**SCO3420 – Aldehyde dehydrogenase in Streptomyces coelicolor**

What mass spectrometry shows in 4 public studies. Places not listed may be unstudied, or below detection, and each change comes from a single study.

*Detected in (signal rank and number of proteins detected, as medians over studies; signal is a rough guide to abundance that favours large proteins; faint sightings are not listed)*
- cultured cells  #310 of 1900 (4 studies, 130 to 510)

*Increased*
- strain 2H1I vs wild type, in Streptomyces coelicolor colonies grown on SFM agar: 1.8× (n=3)
- strain 9H1A vs wild type, in Streptomyces coelicolor colonies grown on SFM agar: 1.9× (n=3)